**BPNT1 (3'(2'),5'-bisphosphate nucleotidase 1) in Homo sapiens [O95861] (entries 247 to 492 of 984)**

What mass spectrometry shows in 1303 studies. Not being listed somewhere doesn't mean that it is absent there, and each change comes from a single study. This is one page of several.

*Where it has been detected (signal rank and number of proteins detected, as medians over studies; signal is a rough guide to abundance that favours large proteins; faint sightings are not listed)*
- NALM-6 cells  #1700 of 8100 (1 study)
- hippocampal graft (Homo sapiens with Mus musculus)  #1600 of 7600 (1 study)
- MDA-MB-231 cells  #1200 of 4500 (35 studies, middle half 1100 to 1500)
- B cells  #1000 of 2900 (3 studies, 580 to 1600)
- cultured cancer cells  #1700 of 8300 (1 study)
- blood  #1100 of 3400 (1 study)
- femoral artery  #1100 of 3600 (1 study)
- glioblastoma cells  #1500 of 6400 (5 studies, 1100 to 2200)
- 3D intestinal model (Homo sapiens with Entamoeba histolytica)  #660 of 1200 (1 study)
- ocular surface  #750 of 1600 (1 study)
- QH cells  #1100 of 3500 (1 study)
- hepatocytes  #1100 of 3500 (7 studies, 830 to 1900)
- HFFF-TERT fibroblasts  #1600 of 6900 (2 studies, 910 to 2200)
- WaGa cells (Homo sapiens with Merkel cell polyomavirus)  #1200 of 4200 (1 study)
- colon  #1200 of 4300 (9 studies, middle half 1200 to 1400)
- HFFF-TERT fibroblasts (Homo sapiens with Vaccinia virus)  #1600 of 6900 (2 studies, 990 to 2200)
- gastric cancer cell lines  #1600 of 7500 (1 study)
- bronchoalveolar lavage fluid  #810 of 1800 (3 studies, 610 to 1000)
- pancreatic β-like cell spheroids  #920 of 2400 (1 study)
- SW480 cells  #1600 of 7400 (6 studies, 1500 to 3300)
- MM6 cells  #1500 of 5900 (1 study)
- LNCaP AI cells  #1600 of 6700 (1 study)
- choroid plexus organoids  #1500 of 6300 (1 study)
- mesenchymal stem cells  #1500 of 6300 (3 studies, 1200 to 3800)
- blood outgrowth endothelial cells  #1700 of 8300 (1 study)
- A1847 cells  #1300 of 4400 (1 study)
- SK-N-SH cells  #1100 of 3300 (1 study)
- dorsolateral prefrontal cortex  #1000 of 2800 (1 study)
- lymphoblastoid cells  #1100 of 3600 (2 studies, 1000 to 1300)
- liver endothelial cells  #1800 of 8400 (1 study)
- Panc-1 cells  #1400 of 5600 (8 studies, middle half 1200 to 2100)
- MOLM-13 cells  #1300 of 4800 (4 studies, 540 to 1600)
- lung tumor  #1300 of 4700 (5 studies, 940 to 2100)
- urothelial tumor cells  #1200 of 3700 (1 study)
- telencephalic organoids  #1500 of 5900 (1 study)
- peripheral blood mononuclear cells  #1500 of 5900 (5 studies, 720 to 2000)
- patient-derived glioblastoma cells  #1200 of 4100 (1 study)
- LM3 cells  #1400 of 5300 (1 study)
- iPSC-derived endothelial cells  #1600 of 6700 (1 study)
- tumor interstitial fluid  #910 of 2200 (1 study)
- DU145 cells  #1500 of 6200 (2 studies, 1400 to 1600)
- cartilage chondrocytes  #1100 of 3100 (1 study)
- MIA PaCa-2 cells  #1500 of 6100 (9 studies, middle half 1200 to 1700)
- RPE1 cells  #1300 of 4600 (3 studies, 1300 to 1700)
- HUVEC  #1500 of 6300 (6 studies, 1100 to 2100)
- IMR-32 cells  #1100 of 3200 (1 study)
- epidermis of skin equivalent  #1200 of 3700 (1 study)
- kidney tubules  #1400 of 5000 (1 study)
- CD34+ hematopoietic stem/progenitor cells  #1600 of 7000 (1 study)
- BT-474 cells  #1500 of 5800 (4 studies, 1400 to 1500)
- left ventricle  #1400 of 5000 (5 studies, 370 to 1700)
- T cells  #1100 of 3500 (6 studies, 730 to 1700)
- MM.1S cells  #1500 of 5600 (8 studies, middle half 1200 to 1700)
- DAOY cells  #1500 of 5900 (2 studies, 1400 to 1600)
- 3D bone model  #1100 of 3300 (1 study)
- LOUCY cells  #1200 of 3600 (1 study)
- QBI-293 cells  #1600 of 7000 (1 study)
- red blood cells  #570 of 840 (2 studies, 520 to 620)
- jejunal enteroids  #1600 of 6700 (1 study)
- coronary artery endothelial cells  #1400 of 4700 (3 studies, 1200 to 1400)
- iPSC-derived neuronal cells  #1700 of 7600 (1 study)
- SK-MEL-239 cells  #1300 of 4700 (1 study)
- HFFF-TERT fibroblasts (Homo sapiens with Human betaherpesvirus 5)  #1600 of 7000 (2 studies, 1200 to 2100)
- adrenal gland  #1600 of 6300 (3 studies, 1200 to 3100)
- microglia  #1700 of 7200 (1 study)
- Caki-2 cells  #1100 of 3300 (1 study)
- bronchial epithelial cells (Homo sapiens with Severe acute respiratory syndrome coronavirus 2)  #1400 of 5400 (1 study)
- HK-2 cells (Homo sapiens with Severe acute respiratory syndrome coronavirus 2)  #1300 of 4300 (1 study)
- skeletal muscle myotubes  #1200 of 3400 (2 studies, 1000 to 1300)
- lentoid bodies  #1900 of 8700 (1 study)
- H1792 cells  #1100 of 2900 (1 study)
- MO3.13 cells  #1100 of 3200 (1 study)
- thyroid gland  #1300 of 4100 (2 studies, 1100 to 1400)
- monocyte-derived mature dendritic cells  #1300 of 3900 (1 study)
- mobilized peripheral blood CD34+ cells  #1800 of 8300 (1 study)
- thoracic aorta  #1700 of 6800 (1 study)
- neurons  #1500 of 5800 (1 study)
- AC16 cells (Homo sapiens with Severe acute respiratory syndrome coronavirus 2)  #1300 of 4400 (1 study)
- SNU-475 cells  #650 of 1000 (1 study)
- HaCaT cells  #1500 of 5800 (5 studies, 980 to 2200)
- pericytes (Homo sapiens with Human immunodeficiency virus 1 with Severe acute respiratory syndrome coronavirus 2)  #1600 of 6500 (1 study)
- bone marrow plasma cells  #1400 of 4900 (2 studies, 990 to 1900)
- SW480 and SW620 cells  #1200 of 3700 (1 study)
- double-positive cells  #1500 of 5800 (1 study)
- NCI-H292 cells  #1600 of 6000 (1 study)
- bone marrow mesenchymal stromal cells  #1600 of 5800 (1 study)
- trophoblast stem cells  #1500 of 5200 (2 studies, 1300 to 1700)
- prostate  #1000 of 2500 (3 studies, 910 to 1700)
- bronchial epithelial cells (Homo sapiens with Severe acute respiratory syndrome-related coronavirus)  #1500 of 5400 (1 study)
- THP-1 cells  #1400 of 4400 (17 studies, middle half 1000 to 1600)
- leukemic stem/progenitor cells  #1800 of 7800 (1 study)
- ACHN cells  #1200 of 3400 (1 study)
- cancer-associated fibroblasts  #1700 of 6700 (2 studies, 1600 to 1700)
- endothelial cells  #1400 of 4300 (1 study)
- Calu-3 cells  #1800 of 7400 (2 studies, 1600 to 2000)
- kidney tubular epithelial cells  #2000 of 9200 (1 study)
- SUM159PT cells  #1600 of 5600 (5 studies, 1100 to 2700)
- OVCAR-8 cells  #1600 of 6000 (3 studies, 1400 to 1900)
- JHOC-5 cells  #1700 of 6900 (2 studies, 1500 to 2000)
- SNU-423 cells  #1700 of 6600 (1 study)
- HCT116 cells  #1500 of 5300 (33 studies, middle half 1100 to 2000)
- kidney  #1100 of 3000 (9 studies, middle half 700 to 1400)
- midbrain organoids  #1400 of 4400 (2 studies, 1300 to 1400)
- ES-2 cells  #1400 of 4800 (1 study)
- HepG2 cells  #1600 of 6000 (20 studies, middle half 1100 to 2200)
- CCRF-CEM cells  #1300 of 3600 (1 study)
- liver metastasis  #1800 of 7000 (1 study)
- MOLT-16 cells  #1200 of 3400 (1 study)
- ALL-SIL cells  #1200 of 3300 (1 study)
- Ewing sarcoma cells  #1800 of 7300 (1 study)
- CaOV3 cells  #1500 of 5000 (1 study)
- PEER cells  #1200 of 3400 (1 study)
- uterine fluid  #1000 of 2400 (1 study)
- paraganglioma  #1200 of 3500 (1 study)
- synovial fibroblasts  #1600 of 6000 (1 study)
- colorectal tumor  #1300 of 4000 (5 studies, 1100 to 2000)
- cardiac endothelial cells  #1900 of 8400 (1 study)
- white matter  #1300 of 3600 (3 studies, 790 to 2400)
- KMS-34 cells  #1400 of 4700 (1 study)
- dental pulp stem cells  #1400 of 4400 (1 study)
- kidney endothelial cells  #1900 of 8500 (1 study)
- HUVEC-CS cells  #1600 of 5900 (1 study)
- prostate cancer cells  #1900 of 8400 (2 studies, 1000 to 2800)
- 3D intestinal model  #690 of 1100 (1 study)
- brain endothelial cells  #2000 of 8500 (1 study)
- lung endothelial cells  #2000 of 8500 (1 study)
- neuroblastoma cells  #1100 of 2700 (2 studies, 1000 to 1200)
- SW1990 cells  #1800 of 7000 (1 study)
- MCF-7 cells  #1500 of 4700 (29 studies, middle half 1100 to 1800)
- OVCAR-3 cells  #2000 of 8700 (2 studies, 970 to 3000)
- colon organoids  #1200 of 3300 (3 studies, 1000 to 1700)
- pericytes (Homo sapiens with Severe acute respiratory syndrome coronavirus 2)  #1700 of 6500 (1 study)
- SKM-1 cells  #1700 of 6000 (1 study)
- BEAS-2B cells  #1500 of 5100 (2 studies, 1500 to 1600)
- ascending colon  #1000 of 2300 (1 study)
- Huh7 xenograft tumor (Homo sapiens with Mus musculus)  #1400 of 4400 (1 study)
- Patu-T cells  #1100 of 2800 (1 study)
- OE19 cells  #1200 of 3200 (1 study)
- A549 cells (Homo sapiens with Influenza A virus)  #1800 of 7100 (4 studies, 1500 to 3900)
- SD-1 cells  #1600 of 5700 (1 study)
- thymus  #1200 of 3100 (1 study)
- pancreatic neuroendocrine neoplasm  #1800 of 7000 (1 study)
- meibomian gland carcinoma cells  #1300 of 3800 (1 study)
- internal thoracic artery endothelial cells  #1200 of 3000 (1 study)
- pancreatic islets  #1500 of 4700 (3 studies, 1200 to 1500)
- bone marrow stromal cells  #1200 of 2800 (2 studies, 970 to 1300)
- heart left ventricle  #1400 of 4300 (4 studies, 800 to 1700)
- glioblastoma stem cells  #1300 of 3400 (1 study)
- LPS141 cells  #1800 of 6600 (1 study)
- MV4-11 cells  #1800 of 6700 (5 studies, 1300 to 2700)
- PL-21 cells  #1700 of 5700 (1 study)
- A549 cells (Homo sapiens with Severe acute respiratory syndrome coronavirus 2)  #1500 of 4500 (3 studies, 1200 to 1500)
- SCC61 cells  #1300 of 3300 (1 study)
- exocrine pancreas parenchyma  #1700 of 5900 (1 study)
- Huh7 cells (Homo sapiens with Severe acute respiratory syndrome coronavirus 2)  #1700 of 5900 (2 studies, 1300 to 2100)
- pancreatic tumor epithelium  #1200 of 3200 (1 study)
- pancreas  #1500 of 4500 (5 studies, 940 to 1500)
- MKL-1 cells (Homo sapiens with Merkel cell polyomavirus)  #1400 of 3900 (1 study)
- peripheral blood leukocytes  #1400 of 4100 (1 study)
- EBC-1 cells  #1600 of 5000 (2 studies, 1200 to 1900)
- meninges  #1100 of 2400 (1 study)
- H1299 cells  #1900 of 7300 (3 studies, 1000 to 2100)
- platelets  #1300 of 3500 (5 studies, 1200 to 2100)
- KARPAS-45 cells  #1300 of 3400 (1 study)
- heart  #1300 of 3500 (4 studies, 880 to 1700)
- myoblasts  #1300 of 3400 (1 study)
- HPNE cells  #1600 of 4900 (1 study)
- BT-20 cells  #1700 of 6000 (2 studies, 890 to 2600)
- OCI cells  #1200 of 2900 (1 study)
- Hs 766T cells  #1100 of 2400 (2 studies)
- cerebral cortex  #1700 of 5500 (5 studies, 1100 to 2000)
- iPSC-derived cortical neurons  #1700 of 5500 (2 studies, 1500 to 1800)
- urothelial tumoroids  #1400 of 3800 (1 study)
- ECRF24 cells  #1300 of 3300 (1 study)
- CD8+ T cells  #1100 of 2600 (3 studies, 1000 to 1300)
- BJ fibroblasts  #1100 of 2500 (1 study)
- BT-549 cells  #1700 of 5900 (4 studies, 1400 to 2000)
- P12-ICHIKAWA cells  #1300 of 3300 (1 study)
- ABC-1 cells  #1300 of 3300 (1 study)
- fibroblasts  #1800 of 6800 (5 studies, 1300 to 3200)
- OCI-AML3 cells  #1500 of 4300 (3 studies, 1400 to 1900)
- CD4+CCR6+ T cells  #1600 of 5000 (1 study)
- differentiated SH-SY5Y cells  #820 of 1300 (1 study)
- WI-38 cells  #1100 of 2500 (1 study)
- VL-17A cells  #1800 of 6100 (1 study)
- RKO cells  #1700 of 5600 (8 studies, middle half 1400 to 1900)
- iPSC-derived neurons  #1900 of 6600 (5 studies, 1200 to 3100)
- cortical organoids  #1600 of 4900 (4 studies, 1400 to 1700)
- LS1034 cells  #2000 of 7900 (1 study)
- blood neutrophils  #1400 of 3900 (8 studies, middle half 1300 to 1600)
- myoblasts (Homo sapiens with Zika virus)  #1300 of 3300 (1 study)
- induced regulatory T cells  #1300 of 3500 (1 study)
- iPSC-derived microglia  #1800 of 6500 (3 studies, 1500 to 1900)
- SW48 cells  #1300 of 3400 (1 study)
- KG-1 cells  #1800 of 6000 (1 study)
- T-ALL cells  #1600 of 4800 (2 studies, 1000 to 2100)
- JSQ-3 cells  #1300 of 3300 (1 study)
- Huh7 cells (Homo sapiens with SARS coronavirus)  #1900 of 6500 (1 study)
- lymph node  #1000 of 2000 (1 study)
- Flp-In T-REx 293 cells  #2100 of 8300 (1 study)
- PANC-1 and stellate cell co-culture  #1100 of 2200 (1 study)
- A549 cells  #1900 of 6400 (25 studies, middle half 1500 to 2100)
- NIH:OVCAR-3 cells  #1700 of 4900 (1 study)
- hepatocyte spheroids  #1300 of 3200 (3 studies, 1200 to 1500)
- brain  #1600 of 4700 (5 studies, 1400 to 2500)
- ovary  #1400 of 3600 (2 studies, 1000 to 1800)
- LN-229 cells  #1300 of 2900 (1 study)
- SU-DIPGXIII cells  #1200 of 2600 (1 study)
- cardiac fibroblasts  #1300 of 3200 (2 studies, 1300 to 1400)
- MCF7-TR cells  #1300 of 3100 (1 study)
- glomeruli  #1500 of 4000 (2 studies, 1100 to 1900)
- OVSAHO cells  #1700 of 5000 (1 study)
- aortic valve  #1500 of 3800 (1 study)
- HMEC-1 cells  #1400 of 3300 (1 study)
- colorectal adenoma  #1700 of 5200 (2 studies, 1600 to 1900)
- gingival fibroblasts (Homo sapiens with Human alphaherpesvirus 1)  #1700 of 5200 (1 study)
- upper respiratory tract swabs (Homo sapiens with Severe acute respiratory syndrome coronavirus 2)  #840 of 1200 (1 study)
- HFF-1 cells  #1600 of 4700 (4 studies, 1400 to 2100)
- keratinocytes  #1500 of 4100 (6 studies, 1300 to 1800)
- D283 Med cells  #2400 of 9600 (1 study)
- KG-1a cells  #1900 of 6000 (1 study)
- SET-2 cells  #1900 of 5900 (1 study)
- right ventricle myocardium  #1200 of 2600 (1 study)
- proximal colon  #950 of 1600 (1 study)
- KYSE-270 cells  #2200 of 8300 (1 study)
- ARPE-19 cells  #2000 of 6600 (2 studies, 1300 to 2600)
- glioma stem cells  #2000 of 7000 (3 studies, 1800 to 2400)
- HEL92.1.7 cells  #1900 of 5800 (1 study)
- Huh7 cells (Homo sapiens with MERS coronavirus)  #2000 of 6900 (1 study)
- cardiac organoids  #1800 of 5200 (2 studies, 1700 to 1900)
- HBEC3-KT cells  #1700 of 4600 (1 study)
- ME-1 cells  #1900 of 5800 (1 study)
- CD3+ T cells  #1400 of 3100 (1 study)
- U2OS cells  #1800 of 5200 (18 studies, middle half 1500 to 2100)
- myotubes  #1700 of 4800 (1 study)
- U1 cells (Homo sapiens with Human immunodeficiency virus 1)  #2000 of 6400 (1 study)
- cerebellum  #1500 of 3700 (5 studies, 950 to 2600)
- aortic endothelial cells  #1900 of 6100 (2 studies, 1900 to 2000)
- SGBS preadipocytes  #1300 of 2600 (1 study)
- bronchial epithelial cells  #1500 of 3700 (3 studies, 1200 to 2000)
- iPSC-derived neural cells  #2200 of 8300 (1 study)
- CHP-212 cells  #1100 of 1900 (1 study)
- monocyte-derived macrophages  #1900 of 5700 (7 studies, 1300 to 2200)
- iPSC-derived astrocytes (Homo sapiens with JC polyomavirus)  #2200 of 7600 (1 study)
- NCI-H2030 cells  #1900 of 5600 (2 studies, 1600 to 2200)
- H9 embryonic stem cells  #1700 of 4600 (1 study)